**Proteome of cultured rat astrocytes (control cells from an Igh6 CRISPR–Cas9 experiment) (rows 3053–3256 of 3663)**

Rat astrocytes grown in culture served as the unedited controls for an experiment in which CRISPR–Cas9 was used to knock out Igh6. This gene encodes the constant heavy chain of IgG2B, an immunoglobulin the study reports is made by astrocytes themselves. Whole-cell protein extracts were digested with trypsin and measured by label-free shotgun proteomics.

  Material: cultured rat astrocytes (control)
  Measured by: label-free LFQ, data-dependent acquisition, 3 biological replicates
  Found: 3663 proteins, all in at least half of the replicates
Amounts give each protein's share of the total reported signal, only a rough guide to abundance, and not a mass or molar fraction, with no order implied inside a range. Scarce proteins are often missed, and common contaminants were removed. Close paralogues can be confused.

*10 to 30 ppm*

| Gene | Accession | Description |
| --- | --- | --- |
| A0A0G2JTX9 | A0A0G2JTX9 |  |
| Aass | A2VCW9 | Alpha-aminoadipic semialdehyde synthase, mitochondrial |
| Abca1 | Q80ZB2 | P-type phospholipid transporter |
| Abcb7 | Q704E8 | Iron-sulfur clusters transporter ABCB7, mitochondrial |
| Abitram | D4AE08 | Protein Abitram |
| Aida | B1WBV1 | Axin interactor, dorsalization-associated protein |
| Alcam | O35112 | CD166 antigen |
| Alg3 | F1M8K7 | Dol-P-Man:Man(5)GlcNAc(2)-PP-Dol alpha-1,3-mannosyltransferase |
| Ankhd1 | A0A0G2K916 |  |
| Ap1s1 | B5DFI3 |  |
| Arid2 | D3ZJU0 | AT-rich interactive domain-containing protein 2 |
| Armh3 | D3ZZE3 | Armadillo-like helical domain containing 3 |
| Arnt | P41739 | Aryl hydrocarbon receptor nuclear translocator |
| Arvcf | B4F7F3 | Splicing regulator ARVCF |
| As3mt | Q8VHT6 | Arsenite methyltransferase |
| Aspscr1 | A0A0G2JWF4 | ASPSCR1 tether for SLC2A4, UBX domain containing |
| Asun | D4A6N9 |  |
| Babam2 | Q6P7Q1 | BRISC and BRCA1-A complex member 2 |
| Bid | Q9JLT6 | BH3-interacting domain death agonist |
| Bnip2 | D3ZGE0 | BCL2 interacting protein 2 |
| Camsap1 | D3Z8E6 | Calmodulin-regulated spectrin-associated protein 1 |
| Carmil1 | F1M0N7 | Capping protein regulator and myosin 1 linker 1 |
| Cav2 | Q2IBC5 | Caveolin-2 |
| Cdc123 | Q62834 | Translation initiation factor eIF2 assembly protein |
| Cdca5 | B0BN32 | Cell division cycle associated 5 |
| Chuk | B5DF32 | Inhibitor of nuclear factor kappa-B kinase subunit alpha |
| Cog4 | D3ZZM3 | Conserved oligomeric Golgi complex subunit 4 |
| Cog5 | A0A0G2K9P5 | Conserved oligomeric Golgi complex subunit 5 |
| Cog7 | Q3T1G7 | Conserved oligomeric Golgi complex subunit 7 |
| Cog8 | B5DF86 |  |
| Cttnbp2nl | D4A8X8 | CTTNBP2 N-terminal like |
| Ddx41 | B2RYL8 |  |
| Ddx59 | Q66HG7 | Probable ATP-dependent RNA helicase DDX59 |
| Degs1 | Q5XIF5 | Sphingolipid delta(4)-desaturase DES1 |
| Dhrs7 | D4A0T8 | Dehydrogenase/reductase 7 |
| Dhrs7b | Q5RJY4 | Dehydrogenase/reductase SDR family member 7B |
| Dhx38 | D4A321 | RNA helicase |
| Dlgap4 | P97839 | Disks large-associated protein 4 |
| Dock1 | D3ZZW1 |  |
| Ece1 | P42893 | Endothelin-converting enzyme 1 |
| Ech1 | Q62651 | Delta(3,5)-Delta(2,4)-dienoyl-CoA isomerase, mitochondrial |
| Elp5 | Q6IUP3 | Elongator complex protein 5 |
| Exoc6b | A0A0G2JYR1 | Exocyst complex component |
| Exosc6 | D3ZW38 | Exosome complex component MTR3 |
| Fahd1 | Q6AYQ8 | Oxaloacetate tautomerase FAHD1, mitochondrial |
| Fam91a1 | B2RYP3 | Fam91a1 protein |
| Fbxo7 | Q68FS3 | F-box only protein 7 |
| Fhl2 | O35115 | Four and a half LIM domains protein 2 |
| Fibp | Q6P775 | Fibp protein |
| Fut11 | Q68FV3 | GDP-fucose protein O-fucosyltransferase 4 |
| Fxn | D3ZYW7 | Frataxin, mitochondrial |
| Galns | Q32KJ6 | N-acetylgalactosamine-6-sulfatase |
| Galnt1 | Q10473 | Polypeptide N-acetylgalactosaminyltransferase 1 |
| Gla | D3ZJF9 | Alpha-galactosidase |
| Gmeb1 | Q9QUZ8 | Glucocorticoid modulatory element-binding protein 1 |
| Gnl3l | D3ZMZ9 | G protein nucleolar 3 like |
| Gnpda1 | B5DFC6 | Glucosamine-6-phosphate isomerase |
| Gorasp1 | O35254 | Golgi reassembly-stacking protein 1 |
| Gpat4 | Q0ZFS7 | 1-acylglycerol-3-phosphate O-acyltransferase 6 (Lysophosphatidic acid acyltransferase, zeta) |
| Gtf2e2 | D3ZCP9 | Transcription initiation factor IIE subunit beta |
| Haus4 | Q6AYC0 | HAUS augmin-like complex, subunit 4 |
| Heatr6 | A1EC95 | HEAT repeat-containing protein 6 |
| Helb | D4AAN8 | DNA helicase B |
| Herc4 | Q5PQN1 | Probable E3 ubiquitin-protein ligase HERC4 |
| Hikeshi | Q5M808 | Protein Hikeshi |
| Hmgcl | P97519 | Hydroxymethylglutaryl-CoA lyase, mitochondrial |
| Hyi | F1LZJ4 | Hydroxypyruvate isomerase |
| Ifi35 | Q5M849 |  |
| Igf2bp1 | Q8CGX0 | Insulin-like growth factor 2 mRNA-binding protein 1 |
| Imp3 | B2RZ12 | U3 small nucleolar ribonucleoprotein protein IMP3 |
| Ints10 | A0A0G2KA04 | Integrator complex subunit 10 |
| Ints4 | D3ZZQ6 | Integrator complex subunit 4 |
| Ipo13 | Q9JM04 | Importin-13 |
| Jup | Q6P0K8 | Junction plakoglobin |
| Kif1b/Kif1a | O88658 | Kinesin-like protein KIF1B |
| Kif23 | A0A0G2K7Y7 | Kinesin-like protein |
| Kyat1 | Q08415 | Kynurenine--oxoglutarate transaminase 1 |
| Lancl2 | Q68FQ9 | LanC-like protein 2 |
| Lgalsl | B4F7A3 | Galectin |
| Lgmn | Q9R0J8 | Legumain |
| LOC100911674 | D4A230 |  |
| Lrrfip2 | Q4V7E8 | Leucine-rich repeat flightless-interacting protein 2 |
| Lrwd1 | A0A140UHX1 | Leucine-rich repeat and WD repeat-containing protein 1 |
| Maged1 | Q9ES73 | Melanoma-associated antigen D1 |
| Map2k3 | B1H230 | mitogen-activated protein kinase kinase |
| Mavs | Q66HG9 | Mitochondrial antiviral-signaling protein |
| Mccc1 | Q5I0C3 | Methylcrotonoyl-CoA carboxylase subunit alpha, mitochondrial |
| Med12 | A0A0G2K4W3 | Mediator complex subunit 12 |
| Med16 | D3ZHA9 | Mediator of RNA polymerase II transcription subunit 16 |
| Mettl1 | M0R637 | tRNA (guanine(46)-N(7))-methyltransferase |
| Mettl16 | D3Z9M1 | Methyltransferase-like protein |
| Mgll | Q8R431 | Monoglyceride lipase |
| Mideas | D4ACA6 | Mitotic deacetylase associated SANT domain protein |
| Mis12 | Q7TQ72 | Protein MIS12 homolog |
| Mkln1 | Q99PV3 | Muskelin |
| Mpp1 | Q6F6B2 | 55 kDa erythrocyte membrane protein |
| Mrpl10 | P0C2C4 | Large ribosomal subunit protein uL10m |
| Mrpl17 | Q6PDW6 | Large ribosomal subunit protein bL17m |
| Mrpl49 | Q7TP77 | Large ribosomal subunit protein mL49 |
| Mrpl9 | Q641X9 | Large ribosomal subunit protein bL9m |
| Mta3 | A0A0G2JTK6 | Metastasis associated 1 family, member 3 |
| Naa40 | D3ZZQ5 | N-alpha-acetyltransferase 40 |
| Nipbl | A0A0G2K0J4 | Nipped-B protein |
| Noc2l | Q3T1I0 | Nucleolar complex associated 2 homolog (S. cerevisiae) |
| Nsa2 | Q9QYU7 | Ribosome biogenesis protein NSA2 homolog |
| Oxa1l | D3ZRH1 | OXA1L, mitochondrial inner membrane protein |
| Oxnad1 | A0A0G2K466 | Oxidoreductase NAD-binding domain-containing protein 1 |
| Parp9 | A1A5Q1 | Parp9 protein |
| Paxx | A0A0G2QC22 | PAXX, non-homologous end joining factor |
| Pdk1 | Q63065 | [Pyruvate dehydrogenase (acetyl-transferring)] kinase isozyme 1, mitochondrial |
| Pdlim4 | P36202 | PDZ and LIM domain protein 4 |
| Ppox | D3ZVN7 | Amine oxidase |
| Ppp1r21 | F1LYZ8 | Protein phosphatase 1 regulatory subunit 21 |
| Ppp2r5e | D3ZHI9 | Serine/threonine-protein phosphatase 2A 56 kDa regulatory subunit |
| Ppp4r3b | D3ZCR4 | Protein phosphatase 4, regulatory subunit 3B |
| Prpf38b | Q6AXY7 | Pre-mRNA-splicing factor 38B |
| Qrich1 | A0A0G2JX16 | Glutamine-rich 1 |
| Qtrt1 | Q4QR99 | Queuine tRNA-ribosyltransferase catalytic subunit 1 |
| Rab4b | P51146 | Ras-related protein Rab-4B |
| Racgap1 | B2GV02 | Rac GTPase-activating protein 1 |
| Rasgrp2 | P0C643 | RAS guanyl-releasing protein 2 |
| Rbm19 | D3ZHU8 | RNA binding motif protein 19 |
| Rbx1 | Q498D8 | E3 ubiquitin-protein ligase RBX1 |
| Rcl1 | G3V7Z1 | RNA 3'-terminal phosphate cyclase-like protein |
| Retsat | Q8VHE9 | All-trans-retinol 13,14-reductase |
| Rilpl1 | D3ZUQ0 | RILP-like protein 1 |
| Rnf213 | F1M0R1 | Ring finger protein 213 |
| Rpap1 | Q3T1I9 | RNA polymerase II-associated protein 1 |
| Samd9l | A0A0G2JVT8 | Sterile alpha motif domain containing 9 like |
| Samhd1 | D3Z898 | Deoxynucleoside triphosphate triphosphohydrolase SAMHD1 |
| Selenom | A0A0G2JZZ4 | Selenoprotein M |
| Sema3c | B5DFL7 | Semaphorin-3C |
| Slc4a1ap | D3ZTF1 | Solute carrier family 4 member 1 adaptor protein |
| Slc7a6os | G3V8N8 | Probable RNA polymerase II nuclear localization protein SLC7A6OS |
| Srgap2 | D4A208 | SLIT-ROBO Rho GTPase-activating protein 2 |
| Ssu72 | Q4KLK9 | RNA polymerase II subunit A C-terminal domain phosphatase SSU72 |
| Stk3 | O54748 | Serine/threonine-protein kinase 3 |
| Stk38 | G3V9Q4 | non-specific serine/threonine protein kinase |
| Stk39 | O88506 | STE20/SPS1-related proline-alanine-rich protein kinase |
| Ten1 | A0A0G2K213 | TEN1 subunit of CST complex |
| Tfap2a | P58197 | Transcription factor AP-2-alpha |
| Tiprl | A2VCX1 | TIP41-like protein |
| Tmt1a | Q3KRE2 | Thiol methyltransferase 1A |
| Tom1 | Q5XI21 | Target of myb1 homolog (Chicken) |
| Tom1l2 | A0A0G2K9L2 | Target of myb1 like 2 membrane trafficking protein |
| Top3b | D4A9Z2 | DNA topoisomerase |
| Tpd52 | D0UFD0 | Prostate leucine zipper variant 2 |
| Trappc4 | Q69BT7 | Trafficking protein particle complex subunit 4 |
| Trim27 | B5DFI5 | RING-type E3 ubiquitin transferase |
| Tsr2 | B0BN59 | Pre-rRNA-processing protein TSR2 homolog |
| Ttc27 | D3ZTG2 | Tetratricopeptide repeat protein 27 |
| Txndc15 | Q5BJT4 | Thioredoxin domain-containing protein 15 |
| Tyw1 | B5DF48 |  |
| Ube2q1 | B2GV55 | E2 ubiquitin-conjugating enzyme |
| Uck2 | Q9QYG8 | Uridine-cytidine kinase 2 |
| Upf2 | D3ZT03 | UPF2, regulator of nonsense mediated mRNA decay |
| Usp24 | F1LSM0 | Ubiquitin carboxyl-terminal hydrolase |
| Vps16 | Q642A9 |  |
| Vps37b | D3ZU64 | VPS37B subunit of ESCRT-I |
| Vps51 | F1M4I4 | Vacuolar protein sorting-associated protein 51 homolog |
| Wdr4 | D4A0Q3 | tRNA (guanine-N(7)-)-methyltransferase non-catalytic subunit Wdr4 |
| Wdr75 | A0A0G2K9A7 | WD repeat-containing protein 75 |
| Xrcc1 | Q9ESZ0 | DNA repair protein XRCC1 |
| Zfand2b | Q4KLG9 | AN1-type zinc finger protein 2B |
| Zmynd8 | A0A0G2K9F7 | Zinc finger, MYND-type containing 8 |

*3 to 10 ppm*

| Gene | Accession | Name |
| --- | --- | --- |
| Anpep | P15684 | Aminopeptidase N |
| Arl6 | B1WC73 | ADP-ribosylation factor-like protein 6 |
| Atad5 | D4A058 | ATPase family AAA domain-containing protein 5 |
| Atp6v1h | A0A0G2K9J2 | V-type proton ATPase subunit H |
| Btd | Q5FVF9 | Biotinidase |
| Csad | Q64611 | Cysteine sulfinic acid decarboxylase |
| Cth | P18757 | Cystathionine gamma-lyase |
| Dmd | P11530 | Dystrophin |
| Dnase2 | Q9QZK8 | Deoxyribonuclease-2-alpha |
| Emp3 | Q9QYW5 | Epithelial membrane protein 3 |
| Epn1 | O88339 | Epsin-1 |
| Gulp1 | Q5PQS4 | PTB domain-containing engulfment adapter protein 1 |
| Hax1 | Q7TSE9 | HCLS1-associated protein X-1 |
| Hcfc2 | Q5RKG2 | Host cell factor 2 |
| Hectd3 | F1LVZ9 | E3 ubiquitin-protein ligase HECTD3 |
| Hspa2 | P14659 | Heat shock-related 70 kDa protein 2 |
| Igf2bp3 | A0A0G2K0Y2 | Insulin-like growth factor 2 mRNA binding protein 3 |
| Inpp1 | Q5RJK6 |  |
| Iqsec1 | A0A0G2JUG7 | IQ motif and SEC7 domain-containing protein 1 |
| Lonp2 | Q3MIB4 | Lon protease homolog 2, peroxisomal |
| Mrpl55 | D3ZF99 | Mitochondrial ribosomal protein L55 |
| Mtmr10 | G3V810 | Myotubularin related protein 10 |
| Nefm | P12839 | Neurofilament medium polypeptide |
| Nusap1 | D4AAK2 | Nucleolar and spindle associated protein 1 |
| Osbpl5 | A0A0G2JV78 | Oxysterol-binding protein |
| Pigk | Q5XIP2 |  |
| Pithd1 | D4ABS5 |  |
| Poglut2 | B5DFA5 | Protein O-glucosyltransferase 2 |
| Retreg3 | B2GV94 | Fam134c protein |
| Scaf1 | Q63624 | Splicing factor, arginine/serine-rich 19 |
| Supv3l1 | Q5EBA1 | ATP-dependent RNA helicase SUPV3L1, mitochondrial |
| Taf6l | B5DF37 | TAF6-like RNA polymerase II p300/CBP-associated factor-associated factor 65 kDa subunit 6L |
| Taok1 | O88664 | Serine/threonine-protein kinase TAO1 |
| Tbc1d2b | D3ZAF7 | TBC1 domain family, member 2B |
| Trappc6b | D3ZES2 | Trafficking protein particle complex subunit 6B |
| Trim47 | D3ZA22 | E3 ubiquitin-protein ligase TRIM47 |
| Txnl4b | Q5FVI5 | Thioredoxin-like protein |
| Utp25 | Q5M9G7 | U3 small nucleolar RNA-associated protein 25 homolog |
| Ythdc2 | D3ZIV8 |  |